SEC24D – SEC24 homolog D, COPII coat complex component in Cavia porcellus

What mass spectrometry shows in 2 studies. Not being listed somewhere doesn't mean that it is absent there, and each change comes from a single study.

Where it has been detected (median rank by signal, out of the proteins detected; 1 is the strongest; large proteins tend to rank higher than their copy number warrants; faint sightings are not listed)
- sclera; rank 310 of 6100 (1 study)
- choroid; rank 1100 of 6700 (1 study)

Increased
- left ventricle free wall of guinea pig hearts; aortic constriction plus isoproterenol heart failure vs sham control: 1.6x (n=4)